NAS1 (Nicotianamine synthase 1), Arabidopsis thaliana

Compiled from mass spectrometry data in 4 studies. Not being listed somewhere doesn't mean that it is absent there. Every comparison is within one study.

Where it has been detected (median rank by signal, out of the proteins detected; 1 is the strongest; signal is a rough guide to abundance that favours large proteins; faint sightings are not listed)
root  no. 3400 of 6200 (2 studies, 1600 to 5300)

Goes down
Arabidopsis thaliana Col-0 plants | carbon starvation vs control with carbon | 4.9x (n=4)
Arabidopsis thaliana plants | carbon starvation vs control with carbon, in atg7 knockout | 4.2x (n=4)
Arabidopsis thaliana plants | carbon starvation vs control with carbon, in atg8 nine-gene mutant | 2.5x (n=4)

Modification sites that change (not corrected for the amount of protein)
K10 ubiquitination (K-ε-GG) (Q9FF79): 10-day-old Arabidopsis thaliana seedlings | dexamethasone (10 µM, 6 h, VND7 induction) vs mock, in VND7-VP16-GR line | 7.7x lower (n=4)